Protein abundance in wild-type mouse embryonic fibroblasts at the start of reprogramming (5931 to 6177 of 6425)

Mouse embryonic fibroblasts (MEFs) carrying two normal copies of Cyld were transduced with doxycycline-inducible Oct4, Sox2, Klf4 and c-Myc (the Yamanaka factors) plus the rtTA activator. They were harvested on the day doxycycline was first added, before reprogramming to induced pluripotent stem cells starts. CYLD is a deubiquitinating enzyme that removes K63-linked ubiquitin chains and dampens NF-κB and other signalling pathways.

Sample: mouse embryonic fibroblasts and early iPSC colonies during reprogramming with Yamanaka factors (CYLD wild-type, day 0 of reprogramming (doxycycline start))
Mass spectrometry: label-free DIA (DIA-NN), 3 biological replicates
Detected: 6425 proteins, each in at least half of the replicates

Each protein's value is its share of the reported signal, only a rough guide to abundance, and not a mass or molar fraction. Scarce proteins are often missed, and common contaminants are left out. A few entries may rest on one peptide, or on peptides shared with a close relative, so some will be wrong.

| gene name | protein name | abundance (ppm) | detected in |
| --- | --- | --- | --- |
| Mettl15 | 12S rRNA N(4)-cytidine methyltransferase METTL15 | 5.9 | 2/3 |
| Cdo1 | Cysteine dioxygenase type 1 | 5.9 | 2/3 |
| Agap3 | Arf-GAP with GTPase, ANK repeat and PH domain-containing protein 3 | 5.9 | 3/3 |
| Fbxo42 | F-box only protein 42 | 5.9 | 3/3 |
| Eif2d | Eukaryotic translation initiation factor 2D | 5.9 | 3/3 |
| Hax1 | HCLS1-associated protein X-1 | 5.9 | 3/3 |
| Rad51 | DNA repair protein RAD51 homolog 1 | 5.9 | 2/3 |
| Senp2 | Sentrin-specific protease 2 | 5.9 | 3/3 |
| Kif3a/Kif3b | Kinesin-like protein KIF3A | 5.9 | 3/3 |
| Tmppe | Transmembrane protein with metallophosphoesterase domain | 5.9 | 2/3 |
| Arhgap29 | Rho GTPase-activating protein 29 | 5.9 | 3/3 |
| Cd82 | CD82 antigen | 5.9 | 3/3 |
| Nusap1 | Nucleolar and spindle-associated protein 1 | 5.9 | 2/3 |
| Cdh13 | Cadherin-13 | 5.8 | 2/3 |
| Ska3 | SKA complex subunit 3 | 5.8 | 2/3 |
| Nus1 | Dehydrodolichyl diphosphate synthase complex subunit Nus1 | 5.8 | 3/3 |
| Mex3b | RNA-binding protein MEX3B | 5.8 | 2/3 |
| Magi1 | Membrane-associated guanylate kinase, WW and PDZ domain-containing protein 1 | 5.8 | 3/3 |
| Fv1 | Friend virus susceptibility protein 1 | 5.8 | 3/3 |
| Nhsl3 | NHS-like protein 3 | 5.8 | 2/3 |
| Papolg | Poly(A) polymerase gamma | 5.8 | 3/3 |
| Ccnd2 | G1/S-specific cyclin-D2 | 5.8 | 3/3 |
| Caap1 | Caspase activity and apoptosis inhibitor 1 | 5.8 | 3/3 |
| Ephb6/Ephb3 | Ephrin type-B receptor 6 | 5.8 | 3/3 |
| Chek2 | Serine/threonine-protein kinase Chk2 | 5.8 | 3/3 |
| Klf3 | Krueppel-like factor 3 | 5.8 | 3/3 |
| Zgpat | Zinc finger CCCH-type with G patch domain-containing protein | 5.8 | 2/3 |
| Lrp8 | Low-density lipoprotein receptor-related protein 8 | 5.8 | 2/3 |
| Timm21 | Mitochondrial import inner membrane translocase subunit Tim21 | 5.8 | 2/3 |
| Pgm2l1 | Glucose 1,6-bisphosphate synthase | 5.8 | 3/3 |
| Ppcs | Phosphopantothenate--cysteine ligase | 5.8 | 2/3 |
| Iba57 | Iron-sulfur cluster assembly factor IBA57, mitochondrial | 5.8 | 3/3 |
| Znf865 | Zinc finger protein 865 | 5.7 | 3/3 |
| Plaat3 | Phospholipase A and acyltransferase 3 | 5.7 | 2/3 |
| Camsap2 | Calmodulin-regulated spectrin-associated protein 2 | 5.7 | 3/3 |
| Akr1c14 | 3-alpha-hydroxysteroid dehydrogenase type 1 | 5.7 | 2/3 |
| Eda2r | Tumor necrosis factor receptor superfamily member 27 | 5.7 | 3/3 |
| Lztfl1 | Leucine zipper transcription factor-like protein 1 | 5.6 | 3/3 |
| Dnaaf9 | Dynein axonemal assembly factor 9 | 5.6 | 3/3 |
| Cldnd1 | Claudin domain-containing protein 1 | 5.6 | 2/3 |
| Exoc6b | Exocyst complex component 6B | 5.6 | 3/3 |
| Znf664/Znf235/Znf513/… | Zinc finger protein 664 | 5.6 | 3/3 |
| Herpud1 | Homocysteine-responsive endoplasmic reticulum-resident ubiquitin-like domain member 1 protein | 5.6 | 3/3 |
| Mapkapk3 | MAP kinase-activated protein kinase 3 | 5.6 | 2/3 |
| Exd2 | Exonuclease 3'-5' domain-containing protein 2 | 5.6 | 2/3 |
| Q80X32 | UPF0461 protein C5orf24 homolog | 5.6 | 3/3 |
| Kdm6a | Lysine-specific demethylase 6A | 5.6 | 3/3 |
| Fuca1 | Tissue alpha-L-fucosidase | 5.5 | 2/3 |
| Bltp2 | Bridge-like lipid transfer protein family member 2 | 5.5 | 2/3 |
| Rdh10 | Retinol dehydrogenase 10 | 5.5 | 2/3 |
| Cisd2 | CDGSH iron-sulfur domain-containing protein 2 | 5.5 | 3/3 |
| Dgka | Diacylglycerol kinase alpha | 5.5 | 3/3 |
| Fiz1 | Flt3-interacting zinc finger protein 1 | 5.5 | 3/3 |
| Gsdmd | Gasdermin-D | 5.5 | 3/3 |
| Fez1 | Fasciculation and elongation protein zeta-1 | 5.5 | 3/3 |
| Rnf41 | E3 ubiquitin-protein ligase NRDP1 | 5.5 | 3/3 |
| Myorg | Myogenesis-regulating glycosidase | 5.5 | 3/3 |
| Znf687 | Zinc finger protein 687 | 5.5 | 3/3 |
| Abhd10 | Palmitoyl-protein thioesterase ABHD10, mitochondrial | 5.5 | 3/3 |
| Vps33b | Vacuolar protein sorting-associated protein 33B | 5.5 | 3/3 |
| Xxylt1 | Xyloside xylosyltransferase 1 | 5.5 | 3/3 |
| Zrsr2 | U2 small nuclear ribonucleoprotein auxiliary factor 35 kDa subunit-related protein 2 | 5.5 | 2/3 |
| Klc4 | Kinesin light chain 4 | 5.5 | 3/3 |
| Zfp292 | Zinc finger protein 292 | 5.5 | 3/3 |
| Tmem129 | E3 ubiquitin-protein ligase TM129 | 5.5 | 3/3 |
| Gla | Alpha-galactosidase A | 5.5 | 3/3 |
| Ube2t | Ubiquitin-conjugating enzyme E2 T | 5.4 | 2/3 |
| Prxl2b | Prostamide/prostaglandin F synthase | 5.4 | 3/3 |
| Cd47 | Leukocyte surface antigen CD47 | 5.4 | 2/3 |
| Arhgap23 | Rho GTPase-activating protein 23 | 5.4 | 3/3 |
| Syn1 | Synapsin-1 | 5.4 | 2/3 |
| Bola3 | BolA-like protein 3 | 5.4 | 3/3 |
| Mtg2 | Mitochondrial ribosome-associated GTPase 2 | 5.4 | 3/3 |
| Rnf34 | E3 ubiquitin-protein ligase RNF34 | 5.4 | 3/3 |
| Stambp | STAM-binding protein | 5.4 | 2/3 |
| Trappc10 | Trafficking protein particle complex subunit 10 | 5.4 | 2/3 |
| Tspan9 | Tetraspanin-9 | 5.4 | 3/3 |
| Igsf8 | Immunoglobulin superfamily member 8 | 5.3 | 2/3 |
| Ppp1cc | Serine/threonine-protein phosphatase PP1-gamma catalytic subunit | 5.3 | 2/3 |
| Il1rn | Interleukin-1 receptor antagonist protein | 5.3 | 2/3 |
| Tgfbi | Transforming growth factor-beta-induced protein ig-h3 | 5.3 | 3/3 |
| Bet1 | BET1 homolog | 5.3 | 3/3 |
| Ssbp3 | Single-stranded DNA-binding protein 3 | 5.3 | 2/3 |
| Gde1 | Glycerophosphodiester phosphodiesterase 1 | 5.3 | 3/3 |
| Alg14 | UDP-N-acetylglucosamine transferase subunit ALG14 | 5.3 | 3/3 |
| Gm14295 | Predicted gene 14399 | 5.3 | 2/3 |
| Ikzf5 | Zinc finger protein Pegasus | 5.3 | 2/3 |
| Ctif | CBP80/20-dependent translation initiation factor | 5.3 | 3/3 |
| Pja2 | E3 ubiquitin-protein ligase Praja-2 | 5.3 | 3/3 |
| Tspan2 | Tetraspanin-2 | 5.3 | 3/3 |
| Cln3 | Battenin | 5.3 | 3/3 |
| Vps41 | Vacuolar protein sorting-associated protein 41 homolog | 5.3 | 3/3 |
| Ccdc80 | Coiled-coil domain-containing protein 80 | 5.3 | 3/3 |
| Dusp14 | Dual specificity protein phosphatase 14 | 5.3 | 3/3 |
| Rprd1a | Regulation of nuclear pre-mRNA domain-containing protein 1A | 5.3 | 3/3 |
| Sirt7 | NAD-dependent protein deacetylase sirtuin-7 | 5.3 | 3/3 |
| Dalrd3 | DALR anticodon-binding domain-containing protein 3 | 5.2 | 3/3 |
| Lrrc1 | Leucine-rich repeat-containing protein 1 | 5.2 | 3/3 |
| Zmym3 | Zinc finger MYM-type protein 3 | 5.2 | 3/3 |
| Aagab | Alpha- and gamma-adaptin-binding protein p34 | 5.2 | 3/3 |
| Nle1 | Notchless protein homolog 1 | 5.2 | 2/3 |
| Has1 | Hyaluronan synthase 1 | 5.2 | 2/3 |
| Ercc6 | DNA excision repair protein ERCC-6 | 5.2 | 2/3 |
| Zfp334 | Zinc finger protein 334 | 5.2 | 3/3 |
| Atxn7l3 | Ataxin-7-like protein 3 | 5.2 | 3/3 |
| Fbxw17 | F-box and WD-40 domain protein 17 | 5.2 | 2/3 |
| Q8K039 | Uncharacterized protein KIAA1143 homolog | 5.1 | 2/3 |
| Tmco3 | Transmembrane and coiled-coil domain-containing protein 3 | 5.1 | 3/3 |
| Atp8b2 | Phospholipid-transporting ATPase ID | 5.1 | 2/3 |
| Mga | MAX gene-associated protein | 5.1 | 3/3 |
| Slc19a2 | Thiamine transporter 1 | 5.1 | 3/3 |
| Krt7 | Keratin, type II cytoskeletal 7 | 5.1 | 3/3 |
| Nbea | Neurobeachin | 5.1 | 2/3 |
| Tmem50a | Transmembrane protein 50A | 5 | 3/3 |
| Plcb4 | 1-phosphatidylinositol 4,5-bisphosphate phosphodiesterase | 5 | 3/3 |
| Limk2 | LIM domain kinase 2 | 5 | 3/3 |
| Bub1 | Mitotic checkpoint serine/threonine-protein kinase BUB1 | 5 | 3/3 |
| Osbpl2 | Oxysterol-binding protein-related protein 2 | 5 | 3/3 |
| Ica1 | Islet cell autoantigen 1 | 5 | 3/3 |
| Elp5 | Elongator complex protein 5 | 5 | 2/3 |
| Elovl1 | Very long chain fatty acid elongase 1 | 5 | 3/3 |
| Gtpbp10 | GTP-binding protein 10 | 5 | 2/3 |
| Pias2 | E3 SUMO-protein ligase PIAS2 | 5 | 3/3 |
| Vav2 | Guanine nucleotide exchange factor VAV2 | 5 | 3/3 |
| Tgif1/Tgif2 | Homeobox protein TGIF1 | 5 | 2/3 |
| Aptx | Aprataxin | 5 | 2/3 |
| Tpbg | Trophoblast glycoprotein | 5 | 3/3 |
| Wdr24 | GATOR2 complex protein WDR24 | 5 | 2/3 |
| Atrnl1 | Attractin-like protein 1 | 5 | 3/3 |
| Ampd3 | AMP deaminase 3 | 5 | 3/3 |
| Gpsm1/Gpsm2 | G-protein-signaling modulator 1 | 5 | 3/3 |
| Chmp1b2 | Charged multivesicular body protein 1B2 | 5 | 3/3 |
| R3hdm2 | R3H domain-containing protein 2 | 4.9 | 3/3 |
| Wdr62 | WD repeat-containing protein 62 | 4.9 | 3/3 |
| Slc20a2 | Sodium-dependent phosphate transporter 2 | 4.9 | 3/3 |
| Tbc1d10a | TBC1 domain family member 10A | 4.9 | 3/3 |
| Tmem237 | Transmembrane protein 237 | 4.9 | 3/3 |
| Zdbf2 | DBF4-type zinc finger-containing protein 2 homolog | 4.9 | 3/3 |
| Lin54 | Protein lin-54 homolog | 4.9 | 3/3 |
| Dna2/Upf1 | DNA replication ATP-dependent helicase/nuclease DNA2 | 4.9 | 3/3 |
| Grpel2 | GrpE protein homolog 2, mitochondrial | 4.9 | 2/3 |
| Vps50 | Syndetin | 4.9 | 3/3 |
| Sh2b1 | SH2B adapter protein 1 | 4.8 | 2/3 |
| Zbtb21 | Zinc finger and BTB domain-containing 21 | 4.8 | 2/3 |
| Ncoa2 | Nuclear receptor coactivator 2 | 4.8 | 3/3 |
| Srgap1 | SLIT-ROBO Rho GTPase-activating protein 1 | 4.8 | 2/3 |
| Mon1b | Vacuolar fusion protein MON1 homolog B | 4.8 | 3/3 |
| Phc2 | Polyhomeotic-like protein 2 | 4.8 | 3/3 |
| Slc39a14 | Metal cation symporter ZIP14 | 4.8 | 3/3 |
| Tango6 | Transport and Golgi organization protein 6 homolog | 4.8 | 2/3 |
| Ptprs | Receptor-type tyrosine-protein phosphatase S | 4.8 | 2/3 |
| Wdr73 | Integrator complex assembly factor WDR73 | 4.8 | 3/3 |
| Nudt8 | Mitochondrial coenzyme A diphosphatase NUDT8 | 4.8 | 3/3 |
| Rin3 | Ras and Rab interactor 3 | 4.7 | 3/3 |
| Adamtsl4 | ADAMTS-like protein 4 | 4.7 | 2/3 |
| Zbtb14 | Zinc finger and BTB domain-containing protein 14 | 4.7 | 3/3 |
| Tmeff1 | Tomoregulin-1 | 4.7 | 2/3 |
| Ndufaf8 | NADH dehydrogenase [ubiquinone] 1 alpha subcomplex assembly factor 8 | 4.7 | 3/3 |
| Tfdp1 | Transcription factor Dp-1 | 4.7 | 2/3 |
| Dis3l | DIS3-like exonuclease 1 | 4.7 | 3/3 |
| Plat | Tissue-type plasminogen activator | 4.7 | 3/3 |
| Pdcd4 | Programmed cell death protein 4 | 4.7 | 2/3 |
| Znf428 | Zinc finger protein 428 | 4.7 | 3/3 |
| Ttc7a | Tetratricopeptide repeat protein 7A | 4.6 | 3/3 |
| Tmem176a | Transmembrane protein 176A | 4.6 | 3/3 |
| Eif2b2 | Translation initiation factor eIF2B subunit beta | 4.6 | 3/3 |
| Gas6 | Growth arrest-specific protein 6 | 4.6 | 3/3 |
| Mef2a | Myocyte-specific enhancer factor 2A | 4.6 | 2/3 |
| Usp28 | Ubiquitin carboxyl-terminal hydrolase 28 | 4.6 | 2/3 |
| Trim2 | Tripartite motif-containing protein 2 | 4.6 | 3/3 |
| Aplf | Aprataxin and PNK-like factor | 4.6 | 3/3 |
| Setx | Probable helicase senataxin | 4.6 | 3/3 |
| Nsmce2 | E3 SUMO-protein ligase NSE2 | 4.5 | 2/3 |
| Gbe1 | 1,4-alpha-glucan-branching enzyme | 4.5 | 3/3 |
| Mto1 | 5-taurinomethyluridine-[tRNA] synthase subunit MTO1, mitochondrial | 4.5 | 3/3 |
| Ttf1 | Transcription termination factor 1 | 4.5 | 2/3 |
| Pomt2 | Protein O-mannosyl-transferase 2 | 4.5 | 3/3 |
| Marchf6 | E3 ubiquitin-protein ligase MARCHF6 | 4.5 | 3/3 |
| Slc37a2 | Glucose-6-phosphate exchanger SLC37A2 | 4.5 | 3/3 |
| Zfp37 | Zinc finger protein 37 | 4.4 | 3/3 |
| Ccl7 | C-C motif chemokine 7 | 4.4 | 3/3 |
| Q8C5K5 | Uncharacterized protein CXorf38 homolog | 4.4 | 3/3 |
| Fst | Follistatin | 4.4 | 3/3 |
| Gins3 | DNA replication complex GINS protein PSF3 | 4.4 | 3/3 |
| Tmem200a | Transmembrane protein 200A | 4.4 | 2/3 |
| Wdr89 | WD repeat-containing protein 89 | 4.4 | 2/3 |
| R3hcc1 | R3H and coiled-coil domain-containing protein 1 | 4.4 | 3/3 |
| Tstd3 | Thiosulfate sulfurtransferase/rhodanese-like domain-containing protein 3 | 4.3 | 3/3 |
| Large1 | Xylosyl- and glucuronyltransferase LARGE1 | 4.3 | 3/3 |
| Esrra | Steroid hormone receptor ERR1 | 4.3 | 2/3 |
| Actr5 | Actin-related protein 5 | 4.3 | 2/3 |
| Nek6 | Serine/threonine-protein kinase Nek6 | 4.3 | 3/3 |
| Tmem70 | Transmembrane protein 70, mitochondrial | 4.3 | 2/3 |
| Med11 | Mediator of RNA polymerase II transcription subunit 11 | 4.3 | 3/3 |
| Taf4 | TATA-box-binding protein-associated factor 4 | 4.3 | 2/3 |
| Nav2 | Neuron navigator 2 | 4.3 | 2/3 |
| Arl14ep | ARL14 effector protein | 4.3 | 2/3 |
| Spag17 | Sperm-associated antigen 17 | 4.3 | 3/3 |
| Klhl7 | Kelch-like protein 7 | 4.3 | 2/3 |
| Chrac1 | Chromatin accessibility complex protein 1 | 4.3 | 3/3 |
| Emsy | BRCA2-interacting transcriptional repressor EMSY | 4.2 | 2/3 |
| Naa40 | N-alpha-acetyltransferase 40 | 4.2 | 2/3 |
| Atf6b | Cyclic AMP-dependent transcription factor ATF-6 beta | 4.2 | 3/3 |
| Poc1b | POC1 centriolar protein homolog B | 4.2 | 3/3 |
| Hoxc8/Hoxb8 | Homeobox protein Hox-C8 | 4.2 | 3/3 |
| Nudt16 | U8 snoRNA-decapping enzyme | 4.2 | 3/3 |
| Mpi | Mannose-6-phosphate isomerase | 4.2 | 3/3 |
| Card14 | Caspase recruitment domain-containing protein 14 | 4.2 | 2/3 |
| Gabpb1 | GA-binding protein subunit beta-1 | 4.2 | 3/3 |
| Pcnx3 | Pecanex-like protein 3 | 4.2 | 3/3 |
| Znf319 | Zinc finger protein 319 | 4.1 | 2/3 |
| Gstcd | Glutathione S-transferase C-terminal domain-containing protein | 4.1 | 2/3 |
| Zbtb16 | Zinc finger and BTB domain-containing 16 | 4.1 | 3/3 |
| Tecpr2 | Tectonin beta-propeller repeat-containing 2 | 4.1 | 3/3 |
| Btbd1 | BTB/POZ domain-containing protein 1 | 4.1 | 3/3 |
| Lama5 | Laminin subunit alpha-5 | 4.1 | 3/3 |
| Zdhhc12 | Palmitoyltransferase ZDHHC12 | 4.1 | 3/3 |
| Helz | Probable helicase with zinc finger domain | 4.1 | 3/3 |
| Sphk1 | Sphingosine kinase 1 | 4.1 | 3/3 |
| Cyp2a5 | Cytochrome P450 2A5 | 4 | 2/3 |
| Plcd3 | 1-phosphatidylinositol 4,5-bisphosphate phosphodiesterase delta-3 | 4 | 2/3 |
| Tada3 | Transcriptional adapter 3 | 4 | 3/3 |
| Elmod2 | ELMO domain-containing protein 2 | 4 | 2/3 |
| Tbcel | Tubulin-specific chaperone cofactor E-like protein | 4 | 2/3 |
| Fbxo21 | F-box only protein 21 | 4 | 2/3 |
| Pacs2 | Phosphofurin acidic cluster sorting protein 2 | 4 | 3/3 |
| Cd34 | Hematopoietic progenitor cell antigen CD34 | 4 | 3/3 |
| Tysnd1 | Peroxisomal leader peptide-processing protease | 3.9 | 3/3 |
| Zdhhc6 | Palmitoyltransferase ZDHHC6 | 3.9 | 3/3 |
| Obi1 | ORC ubiquitin ligase 1 | 3.9 | 2/3 |
| Cpne8 | Copine-8 | 3.9 | 2/3 |
| Map3k2 | Mitogen-activated protein kinase kinase kinase 2 | 3.9 | 2/3 |
| Slc29a3 | Equilibrative nucleoside transporter 3 | 3.9 | 2/3 |
| Atxn3 | Ataxin-3 | 3.9 | 2/3 |
| Rnd3 | Rho-related GTP-binding protein RhoE | 3.9 | 2/3 |
| Rnf169 | E3 ubiquitin-protein ligase RNF169 | 3.9 | 2/3 |
| Polr1h | DNA-directed RNA polymerase I subunit RPA12 | 3.9 | 2/3 |
| Ttyh3 | Protein tweety homolog 3 | 3.9 | 3/3 |
| Yju2b | Probable splicing factor YJU2B | 3.9 | 2/3 |
| Mt2 | Metallothionein-2 | 3.9 | 2/3 |
| Tpst1 | Protein-tyrosine sulfotransferase 1 | 3.9 | 3/3 |
| Lipa | Lysosomal acid lipase/cholesteryl ester hydrolase | 3.8 | 2/3 |
| Rab3il1 | Guanine nucleotide exchange factor for Rab-3A | 3.8 | 2/3 |
| Kat2a | Histone acetyltransferase KAT2A | 3.8 | 2/3 |
| Nbeal1 | Neurobeachin-like 1 | 3.8 | 3/3 |
| Cyp2j6 | Cytochrome P450 2J6 | 3.8 | 3/3 |
| Tubgcp4 | Gamma-tubulin complex component 4 | 3.8 | 3/3 |